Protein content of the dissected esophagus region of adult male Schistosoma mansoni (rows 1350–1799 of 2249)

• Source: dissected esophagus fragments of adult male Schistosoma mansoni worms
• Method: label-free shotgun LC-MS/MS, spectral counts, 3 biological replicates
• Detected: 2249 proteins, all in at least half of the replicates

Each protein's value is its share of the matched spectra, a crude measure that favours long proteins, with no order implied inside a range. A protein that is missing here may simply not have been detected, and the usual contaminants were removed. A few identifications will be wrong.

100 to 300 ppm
Gene or accession	Protein name
A0A1C9A1I5	MEG-14 isoform 6
A0A3Q0KBC3	mannose-1-phosphate guanylyltransferase
A0A3Q0KBJ2	S-adenosylmethionine synthase
A0A3Q0KCL1	Translation initiation factor eIF2B subunit beta
A0A3Q0KDC5	histidine--tRNA ligase
A0A3Q0KDY6	Camp-dependent protein kinase type I-beta regulatory subunit, putative
A0A3Q0KEB3	Tubulin gamma chain
A0A3Q0KEH4	Putative polypyrimidine tract binding protein
A0A3Q0KEJ5	Aldedh domain-containing protein
A0A3Q0KEX9	MIT domain-containing protein
A0A3Q0KF91	Protein odr-4 homolog
A0A3Q0KFQ7	Protein CASP
A0A3Q0KFS0	Elongator complex protein 2
A0A3Q0KG40	Putative microtubule associated protein xmap215
A0A3Q0KGX3	Putative rna and export factor binding protein
A0A3Q0KGZ5	Multifunctional fusion protein
A0A3Q0KH84	Protein-serine/threonine kinase
A0A3Q0KI20	Putative faf1 protein
A0A3Q0KIB7	Putative single-stranded DNA-binding protein mssp-1
A0A3Q0KIE2	Short chain dehydrogenase,putative
A0A3Q0KIV8	Pcd6 interacting protein-related
A0A3Q0KIW6	Gamma-glutamyltransferase-like protein 3 (T03 family)
A0A3Q0KJR8	GYF domain-containing protein
A0A3Q0KK93	C2H2-type domain-containing protein
A0A3Q0KKM9	Lamin B receptor (ERG24)
A0A3Q0KKU4	Exportin-1
A0A3Q0KL86	Smp_127450
A0A3Q0KLC3	Exportin-2
A0A3Q0KM03	Transporter
A0A3Q0KMI6	Uncharacterized protein
A0A3Q0KMK5	Phosphodiesterase
A0A3Q0KMT4	Protein kinase domain-containing protein
A0A3Q0KNH7	Putative hect E3 ubiquitin ligase
A0A3Q0KNY1	Putative nucleobindin
A0A3Q0KPG0	Endoplasmic reticulum lectin 1
A0A3Q0KPJ4	FACT complex subunit SSRP1
A0A3Q0KQ23	P53 inducible protein-related
A0A3Q0KQ42	SWI/SNF complex-related
A0A3Q0KQC1	LIM zinc-binding domain-containing protein
A0A3Q0KQL3	Nardilysin (M16 family)
A0A3Q0KQN8	TLC domain-containing protein
A0A3Q0KQW9	ethanolamine-phosphate cytidylyltransferase
A0A3Q0KRD3	Microtubule-associated protein
A0A3Q0KSH1	Phosphatidylcholine-sterol acyltransferase (Lecithin-cholesterol acyltransferase)/ Phospholipase A
A0A3Q0KT62	Vacuolar protein sorting-associated protein 35
A0A3Q0KTA1	long-chain-fatty-acid--CoA ligase
A0A3Q0KTC8	ER membrane protein complex subunit 2
A0A3Q0KTG0	TBC1 domain family member 23
A0A3Q0KTJ6	Selenocysteine-specific elongation factor
A0A3Q0KU05	N-terminal kinase-like protein
A0A3Q0KU19	Carboxypeptidase N catalytic chain
A0A3Q0KU69	Putative heterogeneous nuclear ribonucleoprotein (Hnrnp)
A0A3Q0KU78	Cytochrome c oxidase polypeptide VIIc
A0A3Q0KU93	ML domain-containing protein
A0A3Q0KUC1	Transmembrane protein
A0A3Q0KUE1	Family S33 non-peptidase homologue (S33 family)
A0A3Q0KV99	Protein-serine/threonine kinase
A0A5K4EAH6	Paraplegin (M41 family)
A0A5K4EI95	Putative wiskott-aldrich syndrome protein
A0A5K4EKK6	FERM domain-containing protein
A0A5K4EKZ4	Dipeptidyl-peptidase 9 (S09 family)
A0A5K4EMY6	NDRG4 protein (S33 family)
A0A5K4ERT2	Ubiquinone biosynthesis monooxygenase COQ6, mitochondrial
A0A5K4ETP0	UBR-type domain-containing protein
A0A5K4EZD9	40S ribosomal protein S25
A0A5K4EZQ8	WH2 domain-containing protein
A0A5K4EZX0	Glycerol-3-phosphate dehydrogenase
A0A5K4EZX9	5'-deoxynucleotidase HDDC2
A0A5K4F0Q6	PUA domain-containing protein
A0A5K4F0S9	Rna-binding protein related
A0A5K4F2G9	CDK5RAP3-like protein
A0A5K4F317	LsmAD domain-containing protein
A0A5K4F3Y3	Titin
A0A5K4F445	FACT complex subunit
A0A5K4F5X1	non-specific serine/threonine protein kinase
A0A5K4F6T6	Zinc finger CHCC-type domain-containing protein
A0A5K4F6W6	Polypeptide N-acetylgalactosaminyltransferase
A0A5K4F8A7	BTB domain-containing protein
A0A5K4F8T3	GPI transamidase component PIG-T
A0A5K4F910	PDZ domain-containing protein
A0A5K4F9L7	Eukaryotic translation initiation factor 3 subunit M
A0A5K4FAK0	Clu domain-containing protein
A0A5K4FAQ7	RRM domain-containing protein
A0A5K4FB34	RNA helicase
A0A5K4FBA6	Neural proliferation differentiation and control protein
A0A5K4FBK7	ADP-ribosylation factor 6
A0A5K4FCU6	Signal peptide peptidase
A0A5K4FDA3	Uncharacterized protein
A0A5K4FFP2	Fe2OG dioxygenase domain-containing protein
A0A5K4FFQ3	Alpha-taxilin
A0A5K4FFU6	ESF1 domain-containing protein
A0A913KVP0	Transgelin
A0AA82N3M2	Serine/arginine repetitive matrix protein 2
AP	alkaline phosphatase
ASL	Adenylosuccinate lyase
c2371_g1_i1	Uncharacterized protein
C4Q2F9	NADH dehydrogenase [ubiquinone] 1 alpha subcomplex subunit 7
C4QDC9	Derlin
C4QPK6	Mago nashi protein homolog
c5016_g1_i1	Small ribosomal subunit protein eS28
c7393_g1_i1	Translocon-associated protein subunit alpha
Cdc42	Cdc42
DPM	Dolichol-phosphate mannosyltransferase subunit 1
G4LUF3	protein O-GlcNAcase
G4LV80	6-phosphogluconolactonase
G4LVS4	Saposin containing protein
G4LWT1	Oligomycin sensitivity conferral protein
G4LX46	COX6C domain-containing protein
G4LXG8	NADH dehydrogenase [ubiquinone] 1 alpha subcomplex subunit 13
G4LXI7	E2 ubiquitin-conjugating enzyme
G4LYI8	ATP-dependent (S)-NAD(P)H-hydrate dehydratase
G4LYT5	NADH dehydrogenase [ubiquinone] 1 alpha subcomplex subunit 12
G4LYZ0	CSP domain-containing protein
G4LZC4	Linker histone H1
G4LZG8	Regulator of chromosome condensation, putative
G4LZI3	Universal stress protein G, putative
G4M062	Transmembrane protein
G4M0F8	Synapse-associated protein, putative
G4M1D1	Zinc finger Ran-binding domain-containing protein 2
G4V6D7	Fas-associated factor-related
G4V6Z7	Actin-related protein 2/3 complex subunit 5
G4V7F4	Ubiquitin carboxyl-terminal hydrolase
G4V7Z2	Putative sfrs11 protein
G4V8G0	COP9 signalosome complex subunit 2
G4V8H9	Putative hiv-1 rev binding protein, hrbl
G4V8R6	Family S9 non-peptidase homologue (S09 family)
G4V9G9	Barrier-to-autointegration factor-like protein
G4V9I3	ATP synthase subunit g
G4VA50	Putative tetratricopeptide protein
G4VAQ7	Smp_200530
G4VB90	Putative ubiquitin-conjugating enzyme E2r
G4VBK5	Ribokinase
G4VBP6	Sm protein F
G4VBT2	Putative serine/arginine rich splicing factor
G4VC17	Putative camp-regulated phosphoprotein
G4VC95	CAAX prenyl protease
G4VC98	ADP-ribosylation factor-like 10, arl10
G4VCZ2	Smp_201600
G4VE02	Putative copii-coated vesicle membrane protein P24
G4VEN7	Mitochondrial carrier protein-related
G4VGG1	Putative proteasome inhibitor
G4VHK8	Tubulin beta chain
G4VHN1	Putative importin beta-1
G4VHP9	Beta-hexosaminidase
G4VJD9	Enhancer of rudimentary homolog
G4VJT4	OCIA domain-containing protein
G4VKA4	Secreted protein
G4VKF3	RRM domain-containing protein
G4VKI9	Phosphatidate cytidylyltransferase
G4VLC5	Putative eukaryotic translation initiation factor 4e-binding protein
G4VLM8	Sorting nexin-3
G4VLR8	Iron-sulfur clusters transporter ABCB7, mitochondrial
G4VLU0	Mitochondrial import receptor subunit TOM22 homolog
G4VMB5	60S ribosomal protein L44
G4VMG8	ACT domain-containing protein
G4VMJ2	Transformer-2-related
G4VPH0	U5 small nuclear ribonucleoprotein 40 kDa protein
G4VPT6	Putative calcineurin B
G4VQ30	4'-phosphopantetheine phosphatase
G4VQN7	Uncharacterized protein
G4VRD2	GATA zinc finger domain-containing protein 14-like
G4VTM4	Ubiquitin-like-conjugating enzyme ATG3
LSM3	U6 snRNA-associated Sm-like protein LSm3
LSM8	U6 snRNA-associated Sm-like protein LSm8
NAGAL	Alpha-galactosidase
P46508	ATP-dependent zinc metalloprotease YME1 homolog
PDE4A	Phosphodiesterase
PK	Pyridoxal kinase
Q1WIQ4	Venom allergen-like protein 12
Q32TF5	SARC
Q4JHT3	Small nuclear ribonucleoprotein Sm D3
Q6IFU0	RNA-directed DNA polymerase
SCM-1	Ferritin-1 heavy chain
SP2	Serine protease 2

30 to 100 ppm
Gene or accession	Protein
A0A3Q0KB97	1-acylglycerol-3-phosphate O-acyltransferase
A0A3Q0KBH0	NCK-associated protein 1
A0A3Q0KBM8	Putative septin
A0A3Q0KBV0	2-hydroxyacyl-CoA lyase 2
A0A3Q0KC53	Putative helicase
A0A3Q0KC68	Steroid dehydrogenase, putative
A0A3Q0KCM7	ethanolamine kinase
A0A3Q0KD79	Trimeric intracellular cation channel type B
A0A3Q0KDC8	Zf-CHCC domain-containing protein
A0A3Q0KDV8	Putative homer
A0A3Q0KDY9	ribonuclease Z
A0A3Q0KDZ2	Putative cap binding protein
A0A3Q0KE02	Putative universal stress protein
A0A3Q0KE99	Sco1-related
A0A3Q0KEA0	Putative flotillin-2
A0A3Q0KED2	Charged multivesicular body protein 7
A0A3Q0KEF9	Multivesicular body subunit 12A
A0A3Q0KEI5	Putative nadh-ubiquinone oxidoreductase ashi subunit
A0A3Q0KET4	Endoplasmic reticulum-Golgi intermediate compartment protein 3
A0A3Q0KEX7	Protein-tyrosine-phosphatase
A0A3Q0KF97	Cell polarity protein
A0A3Q0KFH0	Serine/threonine kinase
A0A3Q0KFV6	Elongation of very long chain fatty acids protein
A0A3Q0KFW4	Gamma-soluble NSF attachment protein
A0A3Q0KG47	Glycerophosphocholine phosphodiesterase
A0A3Q0KG89	PBPe domain-containing protein
A0A3Q0KGK5	Ctg4a-related
A0A3Q0KGT8	DUF862 domain-containing protein
A0A3Q0KGW5	Asp_protease domain-containing protein
A0A3Q0KGX6	ATP synthase subunit epsilon, mitochondrial
A0A3Q0KHA0	RNA helicase
A0A3Q0KHB1	Synaptotagmin, putative
A0A3Q0KHI1	Tetratricopeptide repeat protein, tpr, putative
A0A3Q0KI52	Eukaryotic translation initiation factor 3 subunit 5 (M67 family)
A0A3Q0KI55	Galactokinase
A0A3Q0KII0	HTH La-type RNA-binding domain-containing protein
A0A3Q0KIP4	Paramyosin
A0A3Q0KIV7	Calcium channel flower
A0A3Q0KJ05	Phospholipid-transporting ATPase
A0A3Q0KJ41	Family C78 non-peptidase homologue (C78 family)
A0A3Q0KJH5	Uncharacterized protein
A0A3Q0KJM6	Ubiquitin thioesterase
A0A3Q0KK46	Mps one binder kinase activator-like 3 (Mob1 homolog 3) (Mob3)
A0A3Q0KK58	DUF4296 domain-containing protein
A0A3Q0KKE5	Uncharacterized protein
A0A3Q0KKH5	Acyl-CoA dehydrogenase
A0A3Q0KKN8	Putative collagen alpha-1(V) chain
A0A3Q0KKT7	Putative 4.1 G protein
A0A3Q0KKU2	Prenylcys_lyase domain-containing protein
A0A3Q0KL05	Protein kinase
A0A3Q0KL47	KH domain-containing protein
A0A3Q0KLG2	Putative solute carrier family 17, member 7 (Vesicular glutamate transporter)
A0A3Q0KLI8	Putative shoc2
A0A3Q0KLS4	Golgi snare bet1-related
A0A3Q0KLT6	Jab1/MPN domain metalloenzyme (M67 family)
A0A3Q0KLW0	MAGUK homolog
A0A3Q0KM93	Dynactin subunit 6
A0A3Q0KMQ6	Putative steroidogenic acute regulatory protein
A0A3Q0KMR1	Helicase, putative
A0A3Q0KMU1	CS domain-containing protein
A0A3Q0KMU9	Calbindin-32, putative
A0A3Q0KN17	Pleckstrin homology domain-containing family A member 8
A0A3Q0KN99	Putative tetraspanin-CD63 receptor
A0A3Q0KNF4	Splicing factor 3b, subunit 1-related
A0A3Q0KP43	Choline O-acetyltransferase
A0A3Q0KPB5	Putative p53 regulated pa26 nuclear protein sestrin
A0A3Q0KPJ5	Velvet domain-containing protein
A0A3Q0KPS3	Hexosyltransferase
A0A3Q0KQ99	Ubiquitin-specific peptidase 9X (C19 family)
A0A3Q0KQA6	MICOS complex subunit
A0A3Q0KQE7	Store-operated calcium entry-associated regulatory factor
A0A3Q0KQN1	Rna-binding protein musashi-related
A0A3Q0KRM4	Cell polarity protein
A0A3Q0KRU9	Synaptosomal-associated protein
A0A3Q0KS20	E3 ubiquitin-protein ligase CHIP
A0A3Q0KS56	Putative ATPase
A0A3Q0KS80	Rna-binding protein related
A0A3Q0KSG2	Carbonic anhydrase
A0A3Q0KSH7	Amine oxidase
A0A3Q0KSS8	Steroid dehydrogenase, putative
A0A3Q0KT85	Inositol-1(or 4)-monophosphatase 3
A0A3Q0KTH8	Putative syntaxin
A0A3Q0KTQ4	Eukaryotic translation initiation factor 2c,putative
A0A3Q0KTQ5	Putative non-canonical ubiquitin conjugating enzyme
A0A3Q0KTY2	non-specific serine/threonine protein kinase
A0A3Q0KTZ0	Putative mitochondrial carrier
A0A3Q0KUE0	Putative kunitz-type protease inhibitor
A0A3Q0KUM9	Smp_200440
A0A3Q0KVA0	V-type proton ATPase subunit C
A0A3Q0KVC6	C-terminal-binding protein 2
A0A3Q0KVL5	Serine/threonine-protein kinase DDB_G0282963
A0A5K4E925	Putative rab6 gtpase activating protein, gapcena (Rabgap1 protein)
A0A5K4EAN1	Putative syntaxin
A0A5K4EAQ4	Putative dishevelled
A0A5K4EBB4	Optic atrophy 1-like protein, opa1
A0A5K4EBL2	Protein arginine N-methyltransferase
A0A5K4EBW2	Dynamin-like GTPase OPA1, mitochondrial
A0A5K4EFJ0	SAP domain-containing protein
A0A5K4EKN5	Replication protein A subunit
A0A5K4ET34	S1 motif domain-containing protein
A0A5K4EU82	Putative fh1/fh2 domains-containing protein (Formin homolog overexpressed in spleen) (Fhos)
A0A5K4EV61	Solute carrier family, putative
A0A5K4EVE9	Lysophospholipid acyltransferase 5
A0A5K4EYR1	DNA-directed DNA polymerase
A0A5K4EYR3	Prostamide/prostaglandin F synthase
A0A5K4EZE5	non-specific serine/threonine protein kinase
A0A5K4EZI3	Replication protein A subunit
A0A5K4EZU1	Dock-9, putative
A0A5K4EZX8	sphingomyelin phosphodiesterase
A0A5K4F018	Choline/ethanolamine kinase
A0A5K4F065	Signal recognition particle 14 kDa protein
A0A5K4F0M8	C2 domain-containing protein
A0A5K4F0P7	PDZ_6 domain-containing protein
A0A5K4F169	Protein regulator of cytokinesis 1
A0A5K4F1A2	EKC/KEOPS complex subunit CGI121
A0A5K4F1E6	FERM domain-containing protein
A0A5K4F1H6	Protein VAC14 homolog
A0A5K4F290	DMAP1-binding domain-containing protein
A0A5K4F2V0	UBX domain-containing protein
A0A5K4F2V8	CCR4-NOT transcription complex subunit 1
A0A5K4F330	Nop domain-containing protein
A0A5K4F373	Ac45-VOA1_TM domain-containing protein
A0A5K4F3J3	Short coiled-coil protein
A0A5K4F3Z0	Catechol-O-methyltransferase domain containing 1
A0A5K4F400	Serpin, putative
A0A5K4F4A3	Transmembrane protein
A0A5K4F4H8	TROVE domain-containing protein
A0A5K4F4X5	Ig-like domain-containing protein
A0A5K4F5M1	Phosphatidylinositol-4-phosphate 5-kinase type I, putative
A0A5K4F5Z2	Putative guanine-nucleotide-exchange-factor
A0A5K4F6K2	Protein kinase domain-containing protein
A0A5K4F6Q6	FHA domain-containing protein
A0A5K4F766	U6 snRNA-associated Sm-like protein LSm2
A0A5K4F785	ATP synthase subunit epsilon, mitochondrial
A0A5K4F7N6	Immunoglobulin-binding protein 1
A0A5K4F889	Uncharacterized protein
A0A5K4F9B5	Cysteine-rich protein 1
A0A5K4FAC4	DUF1741 domain-containing protein
A0A5K4FAR3	Dynein light chain
A0A5K4FAS4	PSP domain-containing protein
A0A5K4FCI7	J domain-containing protein
A0A5K4FCN3	LOK-like protein kinase
A0A5K4FCW1	EF-hand domain-containing protein
A0A5K4FD85	UBA domain-containing protein
A0A5K4FDZ4	NADH dehydrogenase [ubiquinone] 1 beta subcomplex subunit 2, mitochondrial
A0A5K4FE76	Xaa-Pro aminopeptidase
A0A5K4FED0	Autophagy-related protein 16 domain-containing protein
A0A5K4FF22	Large ribosomal subunit protein bL21m
A0A5K4FF85	ANK_REP_REGION domain-containing protein
A0A5K4FFQ4	DH domain-containing protein
A0A7D3V6C7	5'-AMP-activated protein kinase subunit beta-1
A0A913KVP4	Uncharacterized protein
A0AA82N1E9	GOLD domain-containing protein
A0AA82N8I4	Acyl carrier protein
ATP-cassette family protein	SMDR2
B8Y6H5	DIF_7
c19607_g1_i1	CR032 protein
c197 Sm32	Hemoglobinase
C4QC83	Lin-7-like proteins
C4QKE8	MEG-4 (10.3) family
C4QPU2	Vacuolar protein sorting-associated, putative
c6091_g2_i1	ATP synthase F0 subunit 8
FucTH	Alpha 1,6 fucosyltransferase H
G4LUB6	Translation factor sui1, putative
G4LUH0	Smp_010250
G4LUU3	Bcl2-associated athanogene, putative
G4LUW4	Translocation associated membrane protein,putative
G4LUX9	Serine/threonine protein phosphatase 2A regulatory subunit
G4LUZ0	Eukaryotic translation initiation factor 3 subunit K
G4LV39	Apoptosis inhibitor, putative
G4LVB5	N-acetylglucosamine-6-phosphate deacetylase
G4LVJ1	Fuse-binding protein-interacting repressor siahbp1, putative
G4LVL0	Ubiquitin-like domain-containing protein
G4LVL5	Beta-parvin-related
G4LVP0	uridine/cytidine kinase
G4LWW2	Tetraspanin, putative
G4LXB4	Vacuolar protein-sorting-associated protein 25
G4LXC4	Cold shock domain protein A, putative
G4LXZ2	Ribonucloprotein
G4LY23	Tar DNA-binding protein, putative
G4LYB8	Heterogeneous nuclear ribonucleoprotein,putative
G4LYK7	NADH dehydrogenase [ubiquinone] 1 beta subcomplex subunit 5, mitochondrial
G4LZ74	Programmed cell death protein, putative
G4LZZ8	Ubiquitin conjugating enzyme E2, putative
G4M005	Uncharacterized protein
G4M0A0	Programmed cell death protein 4
G4M0A6	6-pyruvoyltetrahydropterin synthase
G4M0C1	Uncharacterized protein
G4M196	Transducin beta-like
G4V5J2	Ras-related GTP binding rag A,B/gtr1
G4V5Q1	Putative nadh-plastoquinone oxidoreductase
G4V5S2	Usp domain-containing protein
G4V664	Deoxyribonuclease TATDN1
G4V6D5	Succinate dehydrogenase [ubiquinone] cytochrome b small subunit
G4V7G0	COP9 signalosome complex subunit 6
G4V7X3	Uncharacterized protein
G4V846	Twik family of potassium channels-related
G4V892	DNA-directed RNA polymerases I, II, and III subunit RPABC3
G4V8Q5	Actin-related protein 10, arp10
G4V968	N(6)-L-threonylcarbamoyladenine synthase
G4V9Q9	Family T2 unassigned peptidase (T02 family)
G4V9R2	Putative membrane associated progesterone receptor
G4V9T4	Dynactin subunit 5
G4V9X3	Uncharacterized protein
G4VB03	CHCH domain-containing protein
G4VBG8	ADP-ribosylhydrolase ARH3
G4VBH6	Putative peptide chain release factor
G4VBX5	Putative dreadlocks/dock
G4VBY8	NADH dehydrogenase [ubiquinone] 1 beta subcomplex subunit 3
G4VBZ8	Williams-beuren syndrome critical region protein-related
G4VC71	Putative cullin
G4VC85	Putative pdz domain containing protein
G4VCG8	V-type proton ATPase subunit G
G4VCM2	protein O-GlcNAc transferase
G4VD88	GPI-anchor transamidase
G4VDV2	Prefoldin subunit 3
G4VDY8	Putative dachshund homolog
G4VF32	Putative mitochondria associated granulocyte macrophage csf signaling molecule
G4VFB1	Cytochrome c oxidase subunit 6A1, mitochondrial
G4VFB6	Putative rna recognition motif containing protein
G4VFD1	UDP-glucose 6-dehydrogenase
G4VFD9	Putative transmembrane 4 superfamily member
G4VFF2	Putative gtp-binding protein rit
G4VFZ4	Neuropeptide-Like Protein
G4VGT9	Multifunctional methyltransferase subunit TRM112-like protein
G4VH00	Putative pur-alpha
G4VH08	UPF0538 protein C2orf76 homolog
G4VIC8	Putative RNA-binding protein
G4VJ49	Uncharacterized protein
G4VJM9	Putative synaptophysin/synaptoporin
G4VJS1	Large ribosomal subunit protein P1
G4VJX2	Putative peripheral-type benzodiazepine receptor
G4VJX3	Small integral membrane protein 12
G4VK08	Snf7-related
G4VK66	Rab-related GTP-binding protein
G4VK91	Putative calbindin-32
G4VKM6	Putative gtp binding protein
G4VKX2	4a-hydroxytetrahydrobiopterin dehydratase
G4VLH9	HECT-type E3 ubiquitin transferase
G4VLQ2	Mitochondrial pyruvate carrier
G4VMD6	Synaptogyrin
G4VMI8	UPF0587 protein
G4VMJ5	Large ribosomal subunit protein uL5
G4VMM4	EGF-like domain-containing protein
G4VND5	Putative translation initiation inhibitor
G4VNH1	Branchpoint-bridging protein
G4VNH9	Putative splicing factor
G4VNP8	DUF4206 domain-containing protein
G4VNR3	tRNA selenocysteine-associated protein 1
G4VPA5	CUE domain-containing protein
G4VPE9	Guanine nucleotide-binding protein subunit gamma
G4VPH9	Putative dnaj homolog subfamily B member 2, 6, 8
G4VPR7	Protein phosphatase 1 regulatory subunit 7
G4VPS8	NADH dehydrogenase [ubiquinone] 1 beta subcomplex subunit 4
G4VPT2	Protein kinase
G4VQH5	Huntingtin interacting protein-related
G4VQN0	mRNA export protein rae1-related
G4VQS3	Clathrin light chain
G4VR57	Putative calmodulin
G4VRP8	Putative polypyrimidine tract binding protein
G4VS51	Transmembrane protein 256 homolog
G4VSR3	T-complex-associated-testis-expressed 1-related
G4VT90	Small nuclear ribonucleoprotein Sm D2
G4VTQ5	Nuclear pore protein
G4VTT5	Vta1 domain-containing protein
GST28	Glutathione S-transferase class-mu 28 kDa isozyme
NPF	Neuropeptide F
O02197	Circulating cathodic antigen
Q26549	ATPase inhibitor-like protein trans-spliced
Q2MK73	E2 ubiquitin-conjugating enzyme
Q8IT61	Trimeric G-protein gamma subunit
Rac	Rac GTPase
Sirt2	NAD-dependent protein deacetylase
Smp_055990	Adenylosuccinate synthetase
TPH	Tryptophan hydroxylase
Trx-2	Thioredoxin